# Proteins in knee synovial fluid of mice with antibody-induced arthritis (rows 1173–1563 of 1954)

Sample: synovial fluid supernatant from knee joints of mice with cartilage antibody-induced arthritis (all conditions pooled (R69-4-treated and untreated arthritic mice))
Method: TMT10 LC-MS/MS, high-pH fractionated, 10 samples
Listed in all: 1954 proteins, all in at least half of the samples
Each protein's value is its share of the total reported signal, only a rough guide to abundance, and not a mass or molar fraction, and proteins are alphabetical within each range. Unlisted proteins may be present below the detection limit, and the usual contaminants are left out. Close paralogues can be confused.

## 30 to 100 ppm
1600014C10Rik (Protein C19orf12 homolog) [Q8WUR0]; A0A0G2JFS5 (IgM heavy chain VDJ region); Abhd14b (Putative protein-lysine deacylase ABHD14B) [Q8VCR7]; Abracl (Costars family protein ABRACL) [Q4KML4]; Acaa2 (3-ketoacyl-CoA thiolase, mitochondrial) [Q8BWT1]; Acaca (Acetyl-CoA carboxylase 1) [Q5SWU9]; Acin1 (Apoptotic chromatin condensation inducer in the nucleus) [Q9JIX8]; Acp1 (Low molecular weight phosphotyrosine protein phosphatase) [Q9D358]; Actc1/Acta2/Actg2 (Actin, alpha cardiac muscle 1) [P68033]; Actl6a/Actl6b (Actin-like protein 6A) [Q9Z2N8]; Acyp1 (Acylphosphatase-1) [P56376]; Adam10 (Disintegrin and metalloproteinase domain-containing protein 10) [O35598]; Adam8 (Disintegrin and metalloproteinase domain-containing protein 8) [Q05910]; Adgrf5 (Adhesion G protein-coupled receptor F5) [G5E8Q8]; Agl (4-alpha-glucanotransferase) [F8VPN4]; Ahcyl1/Ahcyl2 (S-adenosylhomocysteine hydrolase-like protein 1) [Q80SW1]; Ahnak2 (AHNAK nucleoprotein 2) [F7CVJ5]; Ak2 (Adenylate kinase 2, mitochondrial) [Q9WTP6]; Alad (Delta-aminolevulinic acid dehydratase) [P10518]; Aldh1a1/Aldh1a7 (Aldehyde dehydrogenase 1A1) [P24549]; Aldh1a2 (Retinal dehydrogenase 2) [Q62148]; Aldob (Fructose-bisphosphate aldolase B) [Q91Y97]; Alox5ap (Arachidonate 5-lipoxygenase-activating protein) [P30355]; Angptl3 (Angiopoietin-related protein 3) [Q9R182]; Angptl7 (Angiopoietin-related protein 7) [Q8R1Q3]; Ankrd13a (Ankyrin repeat domain-containing protein 13A) [Q80UP5]; Ankrd44 (Serine/threonine-protein phosphatase 6 regulatory ankyrin repeat subunit B) [B2RXR6]; Antxr2 (Anthrax toxin receptor 2) [Q6DFX2].
Anxa4 (Annexin A4) [P97429]; Anxa8 (Annexin A8) [O35640]; Ap1m1 (AP-1 complex subunit mu-1) [P35585]; Apbb1ip (Amyloid beta A4 precursor protein-binding family B member 1-interacting protein) [Q8R5A3]; Apex1 (DNA repair nuclease/redox regulator APEX1) [P28352]; Arf5 (ADP-ribosylation factor 5) [P84084]; Arf6 (ADP-ribosylation factor 6) [P62331]; Arhgap4 (Rho GTPase-activating protein 4) [E9Q4R3]; Arhgap9 (Rho GTPase-activating protein 9) [Q78T58]; Arsb (Arylsulfatase B) [P50429]; Asah1 (Acid ceramidase) [Q9WV54]; Atp1a3/Atp1a2 (Sodium/potassium-transporting ATPase subunit alpha-3) [Q6PIC6]; Atp2a2 (Sarcoplasmic/endoplasmic reticulum calcium ATPase 2) [O55143]; Atp5f1c (ATP synthase F(1) complex subunit gamma, mitochondrial) [Q91VR2]; Atp5pb (ATP synthase peripheral stalk subunit b, mitochondrial) [Q9CQQ7]; Atp5po (ATP synthase peripheral stalk subunit OSCP, mitochondrial) [Q9DB20]; Atp6v1f (V-type proton ATPase subunit F) [Q9D1K2]; Bsg (Basigin) [P18572]; Btf3 (Transcription factor BTF3) [Q64152]; Btk (Tyrosine-protein kinase BTK) [P35991]; C1qtnf3 (Complement C1q tumor necrosis factor-related protein 3) [Q9ES30]; C5ar1 (C5a anaphylatoxin chemotactic receptor 1) [P30993]; Carhsp1 (Calcium-regulated heat stable protein 1) [Q9CR86]; Cars1 (Cysteine--tRNA ligase, cytoplasmic) [Q9ER72]; Casp3 (Caspase-3) [P70677]; Casp8 (Caspase-8) [O89110]; Cavin1 (Caveolae-associated protein 1) [O54724]; Cbl (E3 ubiquitin-protein ligase CBL) [P22682].
Cbr2 (Carbonyl reductase [NADPH] 2) [P08074]; Ccl6 (C-C motif chemokine 6) [P27784]; Ccl8 (C-C motif chemokine 8) [Q9Z121]; Ccn2 (CCN family member 2) [P29268]; Cd101 (Immunoglobulin superfamily member 2) [A8E0Y8]; Cd163 (Scavenger receptor cysteine-rich type 1 protein M130) [Q2VLH6]; Cdh13 (Cadherin-13) [Q9WTR5]; Cdk2/Cdk3 (Cyclin-dependent kinase 2) [P97377]; Cela2a (Chymotrypsin-like elastase family member 2A) [P05208]; Celf2 (CUGBP Elav-like family member 2) [Q9Z0H4]; Ces2c (Acylcarnitine hydrolase) [Q91WG0]; Cfl2 (Cofilin-2) [P45591]; Chordc1 (Cysteine and histidine-rich domain-containing protein 1) [Q9D1P4]; Ciapin1 (Anamorsin) [Q8WTY4]; Clec11a (C-type lectin domain family 11 member A) [O88200]; Cmpk2 (UMP-CMP kinase 2, mitochondrial) [Q3U5Q7]; Cmtm7 (CKLF-like MARVEL transmembrane domain-containing protein 7) [Q9ESD6]; Col2a1 (Collagen alpha-1(II) chain) [P28481]; Col5a1 (Collagen alpha-1(V) chain) [O88207]; Col6a2 (Collagen alpha-2(VI) chain) [Q02788]; Colec10 (Collectin-10) [Q8CF98]; Copg2 (Coatomer subunit gamma-2) [Q9QXK3]; Cops2 (COP9 signalosome complex subunit 2) [P61202]; Cops4 (COP9 signalosome complex subunit 4) [O88544]; Copz1 (Coatomer subunit zeta-1) [P61924]; COX2 (Cytochrome c oxidase subunit 2) [Q7JD03]; Cox6b1 (Cytochrome c oxidase subunit 6B1) [P56391]; Creg1 (Protein CREG1) [O88668].
Crip2 (Cysteine-rich protein 2) [Q9DCT8]; Cs (Citrate synthase, mitochondrial) [Q9CZU6]; Csad (Cysteine sulfinic acid decarboxylase) [Q9DBE0]; Csrp1 (Cysteine and glycine-rich protein 1) [P97315]; Ctsa (Lysosomal protective protein) [P16675]; Ctsc (Dipeptidyl peptidase 1) [P97821]; Ctse (Cathepsin E) [P70269]; Ctsh (Pro-cathepsin H) [P49935]; Ctsl (Procathepsin L) [P06797]; Cul3 (Cullin-3) [Q9JLV5]; Cxcr2 (C-X-C chemokine receptor type 2) [P35343]; Cybc1 (Cytochrome b-245 chaperone 1) [Q3TYS2]; Dbi (Acyl-CoA-binding protein) [P31786]; Dctn1 (Dynactin subunit 1) [O08788]; Dctn2 (Dynactin subunit 2) [Q99KJ8]; Ddb1 (DNA damage-binding protein 1) [Q3U1J4]; Ddost (Dolichyl-diphosphooligosaccharide--protein glycosyltransferase 48 kDa subunit) [O54734]; Ddx19a (ATP-dependent RNA helicase DDX19A) [Q61655]; Ddx6 (Probable ATP-dependent RNA helicase DDX6) [P54823]; Dhdh (Trans-1,2-dihydrobenzene-1,2-diol dehydrogenase) [Q9DBB8]; Dhx15 (ATP-dependent RNA helicase DHX15) [O35286]; Dnaja1 (DnaJ homolog subfamily A member 1) [P63037]; Dnajc13 (DnaJ heat shock protein family (Hsp40) member C13) [G3X922]; Dnajc5 (DnaJ homolog subfamily C member 5) [P60904]; Dock11 (Dedicator of cytokinesis protein 11) [A2AF47]; Dpep2 (Dipeptidase 2) [Q8C255]; Dpysl3 (Dihydropyrimidinase-related protein 3) [Q62188]; Dusp3 (Dual specificity protein phosphatase 3) [Q9D7X3].
Dynll2/Dynll1 (Dynein light chain 2, cytoplasmic) [Q9D0M5]; Ear2 (Eosinophil cationic protein 2) [P97425]; Eftud2 (116 kDa U5 small nuclear ribonucleoprotein component) [O08810]; Eif1ax/Eif1a (Eukaryotic translation initiation factor 1A, X-chromosomal) [Q8BMJ3]; Eif3e (Eukaryotic translation initiation factor 3 subunit E) [P60229]; Eif3f (Eukaryotic translation initiation factor 3 subunit F) [Q9DCH4]; Eif3i (Eukaryotic translation initiation factor 3 subunit I) [Q9QZD9]; Eif3j1/Eif3j2 (Eukaryotic translation initiation factor 3 subunit J-A) [Q3UGC7]; Eif3m (Eukaryotic translation initiation factor 3 subunit M) [Q99JX4]; Eif4a3 (Eukaryotic initiation factor 4A-III) [Q91VC3]; Eif4g1 (Eukaryotic translation initiation factor 4 gamma 1) [Q6NZJ6]; Eif4g2 (Eukaryotic translation initiation factor 4 gamma 2) [Q62448]; Eif5 (Eukaryotic translation initiation factor 5) [P59325]; Elavl1 (ELAV-like protein 1) [P70372]; Epb41l2 (Band 4.1-like protein 2) [O70318]; Eps15 (Epidermal growth factor receptor substrate 15) [P42567]; Epx (Eosinophil peroxidase) [P49290]; Erh (Enhancer of rudimentary homolog) [P84089]; Esyt1 (Extended synaptotagmin-1) [Q3U7R1]; Fah (Fumarylacetoacetase) [P35505]; Fbl/Fbll1 (rRNA 2'-O-methyltransferase fibrillarin) [P35550]; Fbln5 (Fibulin-5) [Q9WVH9]; Fcgr3 (Low affinity immunoglobulin gamma Fc region receptor III) [P08508]; Fcn2 (Ficolin-2) [O70497]; Fen1 (Flap endonuclease 1) [P39749]; Fkbp2 (Peptidyl-prolyl cis-trans isomerase FKBP2) [P45878]; Fkbp4 (Peptidyl-prolyl cis-trans isomerase FKBP4) [P30416]; Flt4 (Vascular endothelial growth factor receptor 3) [P35917].
Fnbp1 (Formin-binding protein 1) [Q80TY0]; Fpr2 (Formyl peptide receptor 2) [O88536]; Fscn1 (Fascin) [Q61553]; Fyb1 (FYN-binding protein 1) [O35601]; G0YP42 (Anti-human Langerin 2G3 lambda chain); Galk1 (Galactokinase) [Q9R0N0]; Galns (N-acetylgalactosamine-6-sulfatase) [Q571E4]; Gclm (Glutamate--cysteine ligase regulatory subunit) [O09172]; Gfpt1 (Glutamine--fructose-6-phosphate aminotransferase [isomerizing] 1) [P47856]; Gltp (Glycolipid transfer protein) [Q9JL62]; Gm2a (Ganglioside GM2 activator) [Q60648]; Gmppa (Mannose-1-phosphate guanylyltransferase regulatory subunit alpha) [Q922H4]; Gnas (Guanine nucleotide-binding protein G(s) subunit alpha isoforms short) [P63094]; Gng12 (Guanine nucleotide-binding protein G(I)/G(S)/G(O) subunit gamma-12) [Q9DAS9]; Gnpnat1 (Glucosamine 6-phosphate N-acetyltransferase) [Q9JK38]; Gps1 (COP9 signalosome complex subunit 1) [Q99LD4]; Grk2 (Beta-adrenergic receptor kinase 1) [Q99MK8]; Gsdme (Gasdermin-E) [Q9Z2D3]; Gstz1 (Maleylacetoacetate isomerase) [Q9WVL0]; H2-L (H-2 class I histocompatibility antigen, L-D alpha chain) [P01897]; H2aj/Hist2h2aa1/H2ac20/… (Histone H2A.J) [Q8R1M2]; H6pd (GDH/6PGL endoplasmic bifunctional protein) [Q8CFX1]; Has1 (Hyaluronan synthase 1) [Q61647]; Hk2 (Hexokinase-2) [O08528]; Hmgb3 (High mobility group protein B3) [O54879]; Hnrnpf (Heterogeneous nuclear ribonucleoprotein F) [Q9Z2X1]; Hspa4l (Heat shock 70 kDa protein 4L) [P48722]; Hspa9 (Stress-70 protein, mitochondrial) [P38647].
Hspb1 (Heat shock protein beta-1) [P14602]; Hspg2 (Basement membrane-specific heparan sulfate proteoglycan core protein) [Q05793]; Hsph1 (Heat shock protein 105 kDa) [Q61699]; Htra1 (Serine protease HTRA1) [Q9R118]; I6L991 (Ig-like domain-containing protein); Ide (Insulin-degrading enzyme) [Q9JHR7]; Ifi204 (Interferon-activable protein 204) [P0DOV2]; Ifitm2 (Interferon-induced transmembrane protein 2) [Q99J93]; Igfbp4 (Insulin-like growth factor-binding protein 4) [P47879]; Igh-VJ558 (Igh protein) [Q99KA4]; Ighv1-12 (Immunoglobulin heavy variable V1-12) [A0A075B5U0]; Ighv1-22 (IgG1 heavy chain VDJ region) [A0A075B5U7]; Ighv1-47 (Immunoglobulin heavy variable 1-47) [A0A075B5V8]; Ighv1-5 (Immunoglobulin heavy variable V1-5) [A0A075B5T5]; Ighv1-62-2 (Immunoglobulin heavy variable 1-62-2) [A0A075B680]; Ighv1-78 (Immunoglobulin heavy variable 1-78) [A0A075B674]; Ighv2-4 (Immunoglobulin heavy variable 2-4) [P01821]; Ighv8-12 (Immunoglobulin heavy variable V8-12) [A0A0G2JDE1]; Ighv8-8 (Immunoglobulin heavy variable 8-8) [A0A0A6YXQ0]; Ighv9-3 (Immunoglobulin heavy variable V9-3) [A0A0B4J1J5]; Igkv1-135 (Anti-acid phosphatase variable light chain 11) [A0A0B4J1H7]; Igkv2-109 (Ig kappa chain V-II region 17S29.1) [P03976]; Igkv2-112 (Immunoglobulin kappa variable 2-112) [P01627]; Igkv4-72 (Anti-myosin immunoglobulin light chain variable region) [Q9JL76]; Igkv6-32 (Anti-myosin immunoglobulin light chain variable region) [A0A140T8N9]; Igkv9-123 (Immunoglobulin kappa variable 9-123) [A0A140T8N8]; Il36g (Interleukin-36 gamma) [Q8R460]; Ipo7 (Importin-7) [Q9EPL8].
Iqgap2 (Ras GTPase-activating-like protein IQGAP2) [Q3UQ44]; Isg15 (Ubiquitin-like protein ISG15) [Q64339]; Ist1 (IST1 homolog) [Q9CX00]; Kars1 (Lysine--tRNA ligase) [Q99MN1]; Kcnab2 (Voltage-gated potassium channel subunit beta-2) [P62482]; Kera (Keratocan) [O35367]; Lgmn (Legumain) [O89017]; Lipc (Hepatic triacylglycerol lipase) [P27656]; Lipe (Hormone-sensitive lipase) [P54310]; Lsm2 (U6 snRNA-associated Sm-like protein LSm2) [O35900]; Luc7l2 (Putative RNA-binding protein Luc7-like 2) [Q7TNC4]; M6pr (Cation-dependent mannose-6-phosphate receptor) [P24668]; Magohb/Magoh (Protein mago nashi homolog 2) [Q9CQL1]; Manf (Mesencephalic astrocyte-derived neurotrophic factor) [Q9CXI5]; Map2k2/Map2k1 (Dual specificity mitogen-activated protein kinase kinase 2) [Q63932]; Map2k3 (Dual specificity mitogen-activated protein kinase kinase 3) [O09110]; Mapre2 (Microtubule-associated protein RP/EB family member 2) [Q8R001]; Marcksl1 (MARCKS-related protein) [P28667]; Mcm3 (DNA replication licensing factor MCM3) [P25206]; Memo1 (Protein MEMO1) [Q91VH6]; Mertk (Tyrosine-protein kinase Mer) [Q60805]; Mgst1 (Microsomal glutathione S-transferase 1) [Q91VS7]; Minpp1 (Multiple inositol polyphosphate phosphatase 1) [Q9Z2L6]; Mlec (Malectin) [Q6ZQI3]; Mmp19 (Matrix metalloproteinase-19) [Q9JHI0]; Mmp25 (Matrix metalloproteinase-25) [Q3U435]; Napsa (Napsin-A) [O09043]; Nbeal2 (Neurobeachin-like protein 2) [Q6ZQA0].
Nck1 (SH2/SH3 adapter protein Nck1) [Q99M51]; Ncstn (Nicastrin) [P57716]; Nedd4 (E3 ubiquitin-protein ligase NEDD4) [P46935]; Nfkb1 (Nuclear factor NF-kappa-B p105 subunit) [P25799]; Npl (N-acetylneuraminate lyase) [Q9DCJ9]; Nrp1 (Neuropilin-1) [P97333]; Nsf (Vesicle-fusing ATPase) [P46460]; Nucb2 (Nucleobindin-2) [P81117]; Numa1 (Nuclear mitotic apparatus protein 1) [E9Q7G0]; Oaf (Out at first protein homolog) [Q8QZR4]; Ogfr (Opioid growth factor receptor) [Q99PG2]; Olfm1 (Noelin) [O88998]; Osbp (Oxysterol-binding protein 1) [Q3B7Z2]; Oxsr1 (Serine/threonine-protein kinase OSR1) [Q6P9R2]; P03977 (Ig kappa chain V-III region 50S10.1); Pabpn1 (Polyadenylate-binding protein 2) [Q8CCS6]; Palm (Paralemmin-1) [Q9Z0P4]; Pcmt1 (Protein-L-isoaspartate(D-aspartate) O-methyltransferase) [P23506]; Pcnp (PEST proteolytic signal-containing nuclear protein) [Q6P8I4]; Pdcd10 (Programmed cell death protein 10) [Q8VE70]; Pdpn (Podoplanin) [Q62011]; Pdxk (Pyridoxal kinase) [Q8K183]; Pea15 (Astrocytic phosphoprotein PEA-15) [Q62048]; Pfas (Phosphoribosylformylglycinamidine synthase) [Q5SUR0]; Pfkfb4 (6-phosphofructo-2-kinase/fructose-2,6-bisphosphatase 4) [Q6DTY7]; Phpt1 (14 kDa phosphohistidine phosphatase) [Q9DAK9]; Pilra (Paired immunoglobulin-like type 2 receptor alpha) [Q2YFS3]; Pirb (Paired immunoglobulin-like receptor B) [P97484].
Pitpnb (Phosphatidylinositol transfer protein beta isoform) [P53811]; Plod1 (Procollagen-lysine,2-oxoglutarate 5-dioxygenase 1) [Q9R0E2]; Pm20d1 (N-fatty-acyl-amino acid synthase/hydrolase PM20D1) [Q8C165]; Pmm2 (Phosphomannomutase 2) [Q9Z2M7]; Por (NADPH--cytochrome P450 reductase) [P37040]; Ppic (Peptidyl-prolyl cis-trans isomerase C) [P30412]; Ppm1b (Protein phosphatase 1B) [P36993]; Ppme1 (Protein phosphatase methylesterase 1) [Q8BVQ5]; Ppp2r5a (Serine/threonine-protein phosphatase 2A 56 kDa regulatory subunit alpha isoform) [Q6PD03]; Ppp6c (Serine/threonine-protein phosphatase 6 catalytic subunit) [Q9CQR6]; Ppp6r1 (Serine/threonine-protein phosphatase 6 regulatory subunit 1) [Q7TSI3]; Prkacb/Prkaca (cAMP-dependent protein kinase catalytic subunit beta) [P68181]; Prkag1 (5'-AMP-activated protein kinase subunit gamma-1) [O54950]; Prkar2b (cAMP-dependent protein kinase type II-beta regulatory subunit) [P31324]; Prkcb (Protein kinase C beta type) [P68404]; Prpf8 (Pre-mRNA-processing-splicing factor 8) [Q99PV0]; Psmb5 (Proteasome subunit beta type-5) [O55234]; Pstpip1 (Proline-serine-threonine phosphatase-interacting protein 1) [P97814]; Ptbp3 (Polypyrimidine tract-binding protein 3) [Q8BHD7]; Ptgs1 (Prostaglandin G/H synthase 1) [P22437]; Ptk2b (Protein-tyrosine kinase 2-beta) [Q9QVP9]; Pura (Transcriptional activator protein Pur-alpha) [P42669]; Purb (Transcriptional regulator protein Pur-beta) [O35295]; Qars1 (Glutamine--tRNA ligase) [Q8BML9]; Rab18 (Ras-related protein Rab-18) [P35293]; Rab21 (Ras-related protein Rab-21) [P35282]; Rab31 (Ras-related protein Rab-31) [Q921E2]; Rab32 (Ras-related protein Rab-32) [Q9CZE3].
Rab5b (Ras-related protein Rab-5B) [P61021]; Rab8b (Ras-related protein Rab-8B) [P61028]; Ralb (Ras-related protein Ral-B) [Q9JIW9]; Raly (RNA-binding protein Raly) [Q64012]; Rap1a (Ras-related protein Rap-1A) [P62835]; Rap2c/Rap2a/Rap2b (Ras-related protein Rap-2c) [Q8BU31]; Rasgrp2 (RAS guanyl-releasing protein 2) [Q9QUG9]; Rassf2 (Ras association domain-containing protein 2) [Q8BMS9]; Rbmxl1/Rbmx (RNA binding motif protein, X-linked-like-1) [Q91VM5]; Rcc2 (Protein RCC2) [Q8BK67]; Rdh12 (Retinol dehydrogenase 12) [Q8BYK4]; Rgs14 (Regulator of G-protein signaling 14) [P97492]; Rgs19 (Regulator of G-protein signaling 19) [Q9CX84]; Rheb (GTP-binding protein Rheb) [Q921J2]; Rigi (Antiviral innate immune response receptor RIG-I) [Q6Q899]; Rnaseh2b (Ribonuclease H2 subunit B) [Q80ZV0]; Rock1 (Rho-associated protein kinase 1) [P70335]; Rpe (Ribulose-phosphate 3-epimerase) [Q8VEE0]; Rpl27a (Large ribosomal subunit protein uL15) [P14115]; Rpl34 (Large ribosomal subunit protein eL34) [Q9D1R9]; Rpl36 (Large ribosomal subunit protein eL36) [P47964]; Rpl36a (Large ribosomal subunit protein eL42) [P83882]; Rpl38 (Large ribosomal subunit protein eL38) [Q9JJI8]; Rps17 (Small ribosomal subunit protein eS17) [P63276]; Rps20 (Small ribosomal subunit protein uS10) [P60867]; Rps23 (Small ribosomal subunit protein uS12) [P62267]; Rps26 (Small ribosomal subunit protein eS26) [P62855]; Rps28 (Small ribosomal subunit protein eS28) [P62858].
Rps6ka3/Rps6ka2 (Ribosomal protein S6 kinase alpha-3) [P18654]; Rtn3 (Reticulon-3) [Q9ES97]; RTRAF (RNA transcription, translation and transport factor protein) [Q9CQE8]; Ruvbl1 (RuvB-like 1) [P60122]; Ruvbl2 (RuvB-like 2) [Q9WTM5]; S100a1 (Protein S100-A1) [P56565]; Saa3 (Serum amyloid A-3 protein) [P04918]; Safb/Safb2 (Scaffold attachment factor B1) [D3YXK2]; Samd3 (Sterile alpha motif domain-containing protein 3) [Q8C4H2]; Sar1b (Small COPII coat GTPase SAR1B) [Q9CQC9]; Scamp2 (Secretory carrier-associated membrane protein 2) [Q9ERN0]; scFv (ScFv 6H8 protein) [Q7TQM2]; Scgb1a1 (Uteroglobin) [Q06318]; Sec13 (Protein SEC13 homolog) [Q9D1M0]; Serpina3c (Serine protease inhibitor A3C) [P29621]; Serpinh1 (Serpin H1) [P19324]; Sf3b1 (Splicing factor 3B subunit 1) [Q99NB9]; Sf3b2 (Splicing factor 3B subunit 2) [Q3UJB0]; Sf3b3 (Splicing factor 3B subunit 3) [Q921M3]; Sh3gl1/Sh3gl2 (Endophilin-A2) [Q62419]; Sh3kbp1 (SH3 domain-containing kinase-binding protein 1) [Q8R550]; Slc28a2/Slc28a1 (Sodium/nucleoside cotransporter 2) [O88627]; Smarcc2 (SWI/SNF complex subunit SMARCC2) [Q6PDG5]; Smoc1 (SPARC-related modular calcium-binding protein 1) [Q8BLY1]; Smoc2 (SPARC-related modular calcium-binding protein 2) [Q8CD91]; Snrnp200 (U5 small nuclear ribonucleoprotein 200 kDa helicase) [Q6P4T2]; Snrnp70 (U1 small nuclear ribonucleoprotein 70 kDa) [Q62376]; Snrpd1 (Small nuclear ribonucleoprotein Sm D1) [P62315].
Snrpd2 (Small nuclear ribonucleoprotein Sm D2) [P62317]; Snrpd3 (Small nuclear ribonucleoprotein Sm D3) [P62320]; Snx1 (Sorting nexin-1) [Q9WV80]; Snx12 (Sorting nexin-12) [O70493]; Snx3 (Sorting nexin-3) [O70492]; Snx9 (Sorting nexin-9) [Q91VH2]; Sod2 (Superoxide dismutase [Mn], mitochondrial) [P09671]; Sp100 (Nuclear autoantigen Sp-100) [E9QA05]; Sqor (Sulfide:quinone oxidoreductase, mitochondrial) [Q9R112]; Srgn (Serglycin) [P13609]; Srp9 (Signal recognition particle 9 kDa protein) [P49962]; Srsf1 (Serine/arginine-rich splicing factor 1) [Q6PDM2]; Srsf7 (Serine/arginine-rich splicing factor 7) [Q8BL97]; Stat5b/Stat5a (Signal transducer and activator of transcription 5B) [P42232]; Stat6 (Signal transducer and transcription activator 6) [P52633]; Stx11 (Syntaxin-11) [Q9D3G5]; Tardbp (TAR DNA-binding protein 43) [Q921F2]; Tbcb (Tubulin-folding cofactor B) [Q9D1E6]; Tcea1 (Transcription elongation factor A protein 1) [P10711]; Tecr (Very-long-chain enoyl-CoA reductase) [Q9CY27]; Tfg (PB1 domain-containing protein) [Q8C2C6]; Thop1 (Thimet oligopeptidase) [Q8C1A5]; Timp2 (Metalloproteinase inhibitor 2) [P25785]; Tm9sf2 (Transmembrane 9 superfamily member 2) [P58021]; Tmed2 (Transmembrane emp24 domain-containing protein 2) [Q9R0Q3]; Tnfaip8 (Tumor necrosis factor alpha-induced protein 8) [Q921Z5]; Tnpo1 (Transportin-1) [Q8BFY9]; Tnxb (Tenascin-X) [Q3V5L4].
Tollip (Toll-interacting protein) [Q9QZ06]; Tpd52l2 (Tumor protein D54) [Q9CYZ2]; Trpv3 (Transient receptor potential cation channel subfamily V member 3) [Q8K424]; Tsnax (Translin-associated protein X) [Q9QZE7]; Tspan14 (Tetraspanin-14) [Q8QZY6]; Tubb6 (Tubulin beta-6 chain) [Q922F4]; Ube2m (NEDD8-conjugating enzyme Ubc12) [P61082]; Ubr4 (E3 ubiquitin-protein ligase UBR4) [A2AN08]; Uchl3/Uchl4 (Ubiquitin carboxyl-terminal hydrolase isozyme L3) [Q9JKB1]; Upf1 (Regulator of nonsense transcripts 1) [Q9EPU0]; Uqcrc1 (Cytochrome b-c1 complex subunit 1, mitochondrial) [Q9CZ13]; Uqcrc2 (Cytochrome b-c1 complex subunit 2, mitochondrial) [Q9DB77]; Usp4 (Ubiquitin carboxyl-terminal hydrolase 4) [P35123]; Usp9x (Ubiquitin carboxyl-terminal hydrolase 9X) [P70398]; Vamp3/Vamp2 (Vesicle-associated membrane protein 3) [P63024]; Vapa (Vesicle-associated membrane protein-associated protein A) [Q9WV55]; Vasn (Vasorin) [Q9CZT5]; Vdac1 (Non-selective voltage-gated ion channel VDAC1) [Q60932]; Vdac3 (Non-selective voltage-gated ion channel VDAC3) [Q60931]; Vps26b (Vacuolar protein sorting-associated protein 26B) [Q8C0E2]; Wars1 (Tryptophan--tRNA ligase, cytoplasmic) [P32921]; Was (Actin nucleation-promoting factor WAS) [P70315]; Wasf2 (Actin-binding protein WASF2) [Q8BH43]; Wdfy4 (WD repeat- and FYVE domain-containing protein 4) [E9Q2M9]; Wfdc17 (Activated macrophage/microglia WAP domain protein) [Q5SSJ1]; Xpnpep1 (Xaa-Pro aminopeptidase 1) [Q6P1B1]; Yars1 (Tyrosine--tRNA ligase, cytoplasmic) [Q91WQ3].